**TRUB2 – Pseudouridylate synthase TRUB2, mitochondrial, Homo sapiens [O95900]**

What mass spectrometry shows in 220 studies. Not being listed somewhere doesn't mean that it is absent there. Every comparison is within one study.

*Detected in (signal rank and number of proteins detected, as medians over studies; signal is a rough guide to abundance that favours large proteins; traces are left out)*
  iPSC-derived cardiomyocytes: #3800 of 11000 (1 study)
  22Rv1 cells: #3100 of 6700 (3 studies, 2200 to 3800)
  MEL202 R625G-DEG cells: #3500 of 7900 (1 study)
  HepG2 cells: #3500 of 7800 (11 studies, middle half 3200 to 3900)
  MDA-MB-468 cells: #4100 of 11000 (1 study)
  1321N1 cells: #4200 of 11000 (1 study)
  PANC-1 cells: #3700 of 8200 (2 studies, 3500 to 4000)
  SK-MEL-28 cells: #4300 of 11000 (1 study)
  HEK293A cells: #2800 of 4400 (1 study)
  Mast97 cells: #4000 of 8700 (1 study)
  OV231 cells: #3600 of 7200 (1 study)
  D283 Med cells: #4200 of 9600 (1 study)
  SW1463 cells: #4000 of 8600 (1 study)
  KCNR cells: #4000 of 8700 (1 study)
  SK-MEL-2 cells: #3500 of 6600 (1 study)
  prostate cancer cells: #4200 of 9600 (1 study)
  tumor pericytes: #3200 of 5600 (1 study)
  PEO1 cells: #3400 of 6300 (1 study)
  liver: #3100 of 5100 (1 study)
  MAST109 cells: #4100 of 8700 (1 study)
  pancreatic cancer cells: #3400 of 5900 (2 studies, 2300 to 4500)
  KG-1 cells: #3500 of 6000 (1 study)
  fibroblasts (Homo sapiens with Human betaherpesvirus 5): #3700 of 6900 (1 study)
  HL-60 cells: #3400 of 5700 (3 studies, 1800 to 3400)
  MIA PaCa-2 cells: #3700 of 6800 (3 studies, 3400 to 3800)
  NT2-D1 cells: #3200 of 5000 (1 study)
  SW480 cells: #3700 of 6700 (4 studies, 3400 to 4800)
  BE(2)-C cells: #3900 of 7400 (1 study)
  germinal vesicle oocytes: #3500 of 6000 (1 study)
  AML cells: #3400 of 5700 (1 study)
  A549 cells (Homo sapiens with Simian adenovirus Y25 with Severe acute respiratory syndrome coronavirus 2): #3700 of 6400 (1 study)
  embryoid bodies: #4500 of 9500 (1 study)
  LNCaP cells: #3800 of 6600 (3 studies, 2600 to 4600)
  Flp-In T-REx 293 cells: #4200 of 8300 (1 study)
  2-cell embryo: #3600 of 6100 (1 study)
  Kasumi-1 cells: #3400 of 5200 (2 studies, 3100 to 3600)
  MM.1S cells: #4100 of 7600 (2 studies, 3600 to 4600)
  N/TERT-1 keratinocytes: #3900 of 6900 (1 study)
  HEK293T cells: #4200 of 7800 (9 studies, middle half 3700 to 4500)
  LS180 cells: #4900 of 11000 (1 study)
  SK-N-BE(2)-C cells: #3300 of 4700 (1 study)
  SW620 cells: #3900 of 6700 (2 studies, 3800 to 4100)
  NB1 cells: #4400 of 8300 (2 studies)
  colon cancer cells: #3800 of 6100 (1 study)
  A549 cells (Homo sapiens with Human adenovirus C serotype 5): #3600 of 5600 (1 study)
  H460 cells: #3900 of 6500 (1 study)
  A431 cells: #4400 of 8000 (2 studies, 3600 to 5100)
  A-498 cells: #4200 of 7400 (1 study)
  NB4 cells: #3800 of 6000 (1 study)
  HCT116 cells: #4200 of 7200 (11 studies, middle half 3800 to 4600)
  U2OS cells: #4300 of 7400 (7 studies, 3000 to 5400)
  CD4+ T cells: #4300 of 7700 (1 study)
  K562 cells: #4100 of 7000 (10 studies, middle half 3500 to 4700)
  A549 cells: #4400 of 7700 (10 studies, middle half 3600 to 4600)
  OCI-Ly1 cells: #4400 of 7900 (1 study)
  lymphoma cell lines: #4800 of 9100 (1 study)
  THP-1 macrophages: #4200 of 7100 (1 study)
  HT-29 cells: #4800 of 9100 (3 studies, 3700 to 5900)
  blastocyst: #3800 of 5800 (1 study)
  TEX cells: #4200 of 6800 (1 study)
  embryonic stem cells: #4300 of 7200 (3 studies, 3400 to 6400)
  MCF7 and T47D cells: #4400 of 7400 (1 study)
  HMy2.C1R cells: #4500 of 7700 (1 study)
  PC-3 cells: #4500 of 7500 (4 studies, 3100 to 5400)
  Huh7 cells (Homo sapiens with MERS coronavirus): #4300 of 6900 (1 study)
  MD55A3 cells: #4500 of 7700 (1 study)
  U-87 MG cells: #4600 of 7900 (2 studies, 4300 to 4900)
  KYSE-270 cells: #4700 of 8300 (1 study)
  THP-1 cells: #4400 of 7100 (1 study)
  glioblastoma cells: #4400 of 7200 (1 study)
  GP2d cells: #4300 of 6700 (1 study)
  Mono-Mac-6 cells: #4000 of 6000 (1 study)
  RC-K8 cells: #4600 of 7800 (1 study)
  proximal tubular epithelial cells: #4200 of 6400 (1 study)
  PSN1 cells: #5000 of 8900 (1 study)
  HEL92.1.7 cells: #4000 of 5800 (1 study)
  Flp-In 293 cells: #4600 of 7700 (1 study)
  RKO cells: #4500 of 7100 (4 studies, 4100 to 4800)
  ML-2 cells: #4000 of 5800 (1 study)
  NCI-H1975 cells: #4700 of 7900 (1 study)
  KG-1a cells: #4100 of 6000 (1 study)
  lentoid bodies: #5000 of 8700 (1 study)
  VCaP cells: #4500 of 7100 (1 study)
  SH-SY5Y cells: #5000 of 8700 (7 studies, 3700 to 5400)
  K029A cells: #4300 of 6600 (1 study)
  A375 cells: #4500 of 7100 (4 studies, 2300 to 5200)
  fibroblasts: #4400 of 6800 (1 study)
  BLM cells: #4800 of 7700 (1 study)
  HEK293 Flp-In cells: #5000 of 8400 (1 study)
  HMC3 cells: #4900 of 8100 (2 studies, 4500 to 5300)
  THP-1 macrophages (Homo sapiens with Vaccinia virus): #4600 of 7200 (1 study)
  cancer cell lines: #4700 of 7300 (1 study)
  SUM159PT cells: #4400 of 6400 (1 study)
  SK-MEL-147 cells: #4900 of 8000 (1 study)
  NCI-H660 cells: #5400 of 9500 (1 study)
  SU.86.86 cells: #4900 of 7900 (1 study)
  BT-549 cells: #4800 of 7500 (1 study)
  HT-1080 cells: #5100 of 8500 (2 studies, 4400 to 5900)
  cultured cancer cells: #5100 of 8300 (1 study)
  OVCAR-3 cells: #5200 of 8700 (2 studies, 4900 to 5500)
  Hep3B2.1-7 cells: #4500 of 6600 (1 study)
  BT-20 cells: #5100 of 8100 (1 study)
  A549 cells (Homo sapiens with Influenza A virus): #5200 of 8600 (3 studies, 3100 to 5300)
  HAP1 cells: #5100 of 8100 (4 studies, 4300 to 6500)
  TT cells: #5100 of 8100 (1 study)
  SEM cells: #5100 of 8100 (1 study)
  MDA-MB-231 cells: #5300 of 8500 (4 studies, 4200 to 5600)
  A2780 cells: #5000 of 7600 (2 studies, 4800 to 5200)
  T-REx-293 cells: #5400 of 8900 (1 study)
  Huh7 cells: #4900 of 7400 (7 studies, 4100 to 6800)
  induced pluripotent stem cells: #5100 of 7800 (6 studies, 4200 to 6100)
  H441 cells: #5000 of 7600 (1 study)
  HEK293 cells: #5200 of 8200 (11 studies, middle half 3900 to 5800)
  WM239A cells: #4900 of 7200 (1 study)
  microglia: #4900 of 7200 (1 study)
  SK-N-BE(2) cells: #5100 of 7600 (1 study)
  NCI-H2030 cells: #5200 of 7900 (1 study)
  MCF7 cells: #5100 of 7600 (8 studies, middle half 4400 to 5200)
  MEG-01 cells: #5000 of 7400 (1 study)
  293T cells: #5100 of 7600 (1 study)
  Huh7 cells (Homo sapiens with Severe acute respiratory syndrome coronavirus 2): #5100 of 7600 (1 study)
  HaCaT cells: #5600 of 9000 (2 studies, 5500 to 5700)
  OV81.2 cells: #5000 of 7200 (1 study)
  293T cells (Homo sapiens with Severe acute respiratory syndrome coronavirus 2): #5200 of 7600 (1 study)
  glioma stem cells: #5500 of 8500 (2 studies, 4200 to 6800)
  IMR-90 cells: #5200 of 7500 (1 study)
  prefrontal cortex: #5700 of 8500 (1 study)
  LPS141 cells: #5800 of 8200 (1 study)
  trophectoderm-like cells: #6000 of 8600 (1 study)

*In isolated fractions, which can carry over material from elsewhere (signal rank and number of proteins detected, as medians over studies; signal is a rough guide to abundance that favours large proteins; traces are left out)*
  K562 cells, mitochondria: #700 of 3100 (1 study)
  induced pluripotent stem cells, mitochondria-enriched membranes: #830 of 3300 (1 study)

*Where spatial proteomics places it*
  mitochondrion: U2OS cells, Flp-In 293 cells, liver, HEK293 cells, SGBS adipocytes, THP-1 cells

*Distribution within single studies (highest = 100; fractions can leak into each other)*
  biliary tract cancer cell lines 100, prostate cancer cell lines 78, endometrium cancer cell lines 56, liver cancer cell lines 55, down to haematopoietic and lymphoid cancer cell lines 30
  HCC2157 cells 100, HCC1599 cells 62, MDA-MB-468 cells 60, MDA-MB-231 cells 58, down to BT-549 cells 49
  SEM cells 100, 697 cells 95, MN-60 cells 75, CCRF-SB cells 73, down to DND-41 cells 29
  HepG2 cells 100, PLC/PRF/5 cells 80, HuH-1 cells 59, PH5CH hepatocytes 56, down to SNU-387 cells 11
  SK-MEL-2 cells 100, K562 cells 64, NCI-H1975 cells 57, BLM cells 51, down to LPS141 cells 33
  HepG2 cells 100, PLC/PRF/5 cells 80, PH5CM-LTb1 cells 72, HuH-1 cells 59, down to SNU-387 cells 10
  K562 cells 100, NOMO-1 cells 100, MOLM-16 cells 47
  fractions of MDA-MB-231 cells: motile vesicles 100, blebbisomes 63, large extracellular vesicles 39, small extracellular vesicles 7

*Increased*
  22Rv1 prostate cancer cells vs benign RWPE-1 cells, both in MEM, in human 22Rv1 prostate cancer cells vs human RWPE-1 benign prostate epithelial cells: 1.9x (n=3)
  LPS (24 h) vs untreated, in differentiated polarized monolayers of human ARPE-19 cells: 1.4x (n=3)
  EBV infection (2 days) vs uninfected, in primary B cells isolated from human peripheral blood and cultured: 2.6x (n=3)
  EBV infection (4 days) vs uninfected, in primary B cells isolated from human peripheral blood and cultured: 2.7x (n=3)
  EBV infection (7 days) vs uninfected, in primary B cells isolated from human peripheral blood and cultured: 2x (n=3)
  EBV infection (14 days) vs uninfected, in primary B cells isolated from human peripheral blood and cultured: 1.7x (n=3)
  EBV infection (28 days) vs uninfected, in primary B cells isolated from human peripheral blood and cultured: 1.8x (n=3)
  ATPAF1, ATPAF2 and FMC1 triple knockout vs wild type, in mitoplasts from human HEK293 cells: 1.6x (n=2)
  8 uM Bortezomib (4 h) vs untreated, proliferative cells, in human IMR90 lung fibroblasts: 2x (n=4)
  8 uM Bortezomib (4 h) vs untreated, senescent cells, in human IMR90 lung fibroblasts: 1.8x (n=4)
  iPSC 201B7 vs parental dermal fibroblasts, in human induced pluripotent stem cells 201B7 vs human dermal fibroblasts HDF1388 in culture: 3x (n=3)
  H2O2 (60 min) vs untreated, in chromatin fraction of human U2OS cells: 1.8x (n=4)

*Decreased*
  PR8 wild-type influenza A virus infection vs mock, in human A549 cells: 2x (n=6)
  PR8 virus with NS1 F103/M106 infection vs mock, in human A549 cells: 1.7x (n=6)
  nsp15 H235A EndoU mutant vs wild-type SARS-CoV-2 (72 h), in human stem cell-derived lung alveolar type II epithelial cells: 2.3x (n=3)
  IMT1 (24 h) vs untreated, in cultured human cancer cells: 3.2x (n=5)
  IMT1 (48 h) vs untreated, in cultured human cancer cells: 2.8x (n=5)
  IMT1 (96 h) vs untreated, in cultured human cancer cells: 2.3x (n=5)
  differentiated cells vs stem cells, in differentiated epithelial cells of human colon organoids grown in vitro vs stem cells of human colon organoids grown in vitro: 1.7x (n=3)
  embryoid bodies vs iPSCs, in embryoid bodies differentiated from human hi12 iPSCs vs human hi12 induced pluripotent stem cells: 1.4x (n=3)
  embryoid body differentiation vs undifferentiated stem cells, in embryoid bodies differentiated from human H9 embryonic stem cells vs human H9 embryonic stem cells: 1.3x (n=3)
  embryoid body differentiation vs undifferentiated stem cells, in embryoid bodies differentiated from human HS980 embryonic stem cells vs human HS980 embryonic stem cells: 1.6x (n=3)
  5 µM FRB44 vs untreated, in patient-derived GNS166 glioma stem cells cultured as adherent neural stem cell cultures: 1.8x (n=4)
  5 µM FRB56 vs untreated, in patient-derived GNS166 glioma stem cells cultured as adherent neural stem cell cultures: 1.8x (n=4)
  YRDC knockdown vs control knockdown, both in high threonine medium, in human GSC456 glioblastoma stem cells: 1.5x (n=4)
  COX6B1 knockout vs wild type, in human HEK293 cells: quantified only in Wild type (n=3)
  ATP5F1B knockout vs wild type, in human HEK293 cells: 1.7x (n=3)
  hypoxia (1% O2, 1 week) vs normoxia (21% O2), in human HEK293 wild-type cells: 1.7x (n=3)
  chronic heat stress 39 °C for 1 day vs 37 °C, Hsp90α knockout, in human HEK293T cells: 1.5x (n=3)
  chronic heat stress 39 °C for 4 days vs 37 °C, Hsp90α knockout, in human HEK293T cells: 1.6x (n=3)
  chronic heat stress 39 °C for 1 day vs 37 °C, Hsp90β knockout, in human HEK293T cells: 1.9x (n=3)
  chronic heat stress 39 °C for 4 days vs 37 °C, Hsp90β knockout, in human HEK293T cells: 1.8x (n=3)
  induced hepatocytes vs iPSCs, both control, in induced hepatocytes differentiated from human iPSCs in culture vs human induced pluripotent stem cells: quantified only in iPSC control (n=5)
  day 1 vs day 0 of neuronal differentiation, in H9 human embryonic stem cells differentiating into induced neurons by NGN2 induction: 1.3x (n=2)
  day 2 vs day 0 of neuronal differentiation, in H9 human embryonic stem cells differentiating into induced neurons by NGN2 induction: 1.7x (n=2)
  day 4 vs day 0 of neuronal differentiation, in H9 human embryonic stem cells differentiating into induced neurons by NGN2 induction: 2.3x (n=2)
  day 6 vs day 0 of neuronal differentiation, in H9 human embryonic stem cells differentiating into induced neurons by NGN2 induction: 2.9x (n=2); this study has 3 more such comparisons
  day 7 of neuronal induction vs undifferentiated iPSCs, in human iPSC-derived cells carrying doxycycline-inducible NGN2, cultured feeder-free: 2.4x (n=3)
  day 14 of neuronal induction vs undifferentiated iPSCs, in human iPSC-derived cells carrying doxycycline-inducible NGN2, cultured feeder-free: 1.6x (n=3)
  day 17 of differentiation vs day 0, in human induced pluripotent stem cells differentiated into keratinocytes in culture: 1.6x (n=5)
  LPS (24 h) vs unstimulated, in human iPSC-derived macrophages (KOLF2 line) differentiated in culture: 2.6x (n=3)
  day 7 of neuronal differentiation vs undifferentiated iPSCs, in human KOLF2.1J iPSCs differentiated into neurons in culture: 1.8x (n=5)
  day 10 of neuronal differentiation vs undifferentiated iPSCs, in human KOLF2.1J iPSCs differentiated into neurons in culture: 2x (n=5)
  RNF19B activation vs non-targeting control, both after CTL019 CAR-T cells, in human JeKo-1 mantle cell lymphoma cells with CRISPR activation: 2.6x (n=3)
  chronic BRAF-inhibitor resistant vs parental, both DMSO-treated, in human K029A melanoma cells: 1.4x (n=3)
  STARD7 shRNA knockdown vs control shRNA, in human MCF7 breast cancer cells: 1.9x (n=3)
  long-term estrogen-deprived (LTED) cells in their own estrogen-free medium vs parental cells in normal medium, in human MCF7 breast cancer cells: 1.6x (n=3)
  palbociclib (7 days) vs DMSO, in serum-containing medium, in human MDA-MB-231 breast cancer cells: 1.5x (n=2)
  palbociclib (7 days) vs DMSO, serum-free medium for the last 24 h, in human MDA-MB-231 breast cancer cells: 1.3x (n=3)
  IFN-γ (48 h) vs no IFN-γ, both with negative control siRNA, in human NCI-H1944 lung adenocarcinoma cells: 1.3x (n=3)
  IFN-γ (48 h) vs no IFN-γ, both with PTP4A1 siRNA, in human NCI-H1944 lung adenocarcinoma cells: 1.4x (n=3)
  RMC-7977 (168 h) vs DMSO, in human PANC-1 pancreatic cancer cells: 1.6x (n=3)
  500 nM brequinar (7 days) vs DMSO, in human PaTu-8902 pancreatic cancer cells: 1.3x (n=3)
  5 uM brequinar (7 days) vs DMSO, in human PaTu-8902 pancreatic cancer cells: 1.7x (n=3)
  compound T (48 h) vs DMSO, in human PC3 cells: 2.3x (n=3)
  day 3 vs day 0 of neuronal induction, 2D culture, in human ReNcell neural stem cells differentiated into neurons: 2.4x (n=2)
  day 8 vs day 0 of neuronal induction, 2D culture, in human ReNcell neural stem cells differentiated into neurons: 2.2x (n=2)
  day 18 vs day 0 of neuronal induction, 2D culture, in human ReNcell neural stem cells differentiated into neurons: 1.4x (n=2)
  day 3 vs day 0 of neuronal induction, 3D culture, in human ReNcell neural stem cells differentiated into neurons: 1.5x (n=2); this study has 2 more such comparisons
  CTCF degradation by IAA (24 h) vs untreated, in human SEM B-cell acute lymphoblastic leukemia cells carrying an auxin-inducible degron on CTCF: 1.4x (n=3)
  CTCF degradation by IAA (48 h) vs untreated, in human SEM B-cell acute lymphoblastic leukemia cells carrying an auxin-inducible degron on CTCF: 1.7x (n=3)
  10 µM TBBPA vs DMSO (8 days), in in vitro differentiated human SGBS adipocytes: 1.6x (n=4)
  differentiated vs undifferentiated, wild type, in human SH-SY5Y neuroblastoma cells: quantified only in Undiff WT (n=3)
  doxycycline-induced EWSR1-FLI1 knockdown vs untreated, in human SK-ES-1 Ewing sarcoma cells with doxycycline-inducible EWSR1-FLI1 shRNA: 1.5x (n=3)
  hypoxia vs normoxia, both at pH 7.4, in human SW1222 colorectal cancer cells: 2x (n=3)
  hypoxia vs normoxia, both at pH 6.4, in human SW1222 colorectal cancer cells: 2.4x (n=3)
  DON vs untreated, in human U1 promonocytic cells latently infected with HIV-1: 1.3x (n=3)
  DON vs untreated, in human U937 promonocytic cells: 1.4x (n=3)
  DON plus prostratin vs untreated, in human U937 promonocytic cells: 1.6x (n=3)
  1 nM R1881 for 14 h vs DMSO, in human VCaP prostate cancer cells after 2 days in hormone-deprived medium: 1.5x (n=3)
  1 nM R1881 for 28 h vs DMSO, in human VCaP prostate cancer cells after 2 days in hormone-deprived medium: 1.6x (n=3)

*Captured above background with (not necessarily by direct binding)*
  UV crosslinked vs non-crosslinked, in poly(A) RNA-bound proteins from mitochondria isolated from 4-thiouridine-labelled human HEK293e cells: quantified only in crosslinked (n=3)
  NDUFAB1-FLAG pull-down vs wild-type control pull-down, in anti-FLAG pull-downs from human HEK293T cells: 3x (n=3)
  HA-tagged IGF2BP2 pull-down vs empty-vector control pull-down, mock-infected, in anti-HA pull-downs from human Huh7.5 hepatoma cells: quantified only in IGF2BP2 mock (n=5)

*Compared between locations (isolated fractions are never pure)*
  HepG2 cells vs PH5CH hepatocytes, in Homo sapiens: 1.8x higher (n=3)
  MoVes vs small EVs, in extracellular vesicles from human MDA-MB-231 breast cancer cells: 16x higher (n=3)

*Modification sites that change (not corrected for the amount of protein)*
  S299 phosphorylation (O95900): USP7 inhibitor (2 h) vs untreated, in human retinal pigment epithelial cells: 1.5x higher (n=3)
  S299 phosphorylation (O95900): USP7 inhibitor (4 h) vs untreated, in human retinal pigment epithelial cells: 2.6x higher (n=2)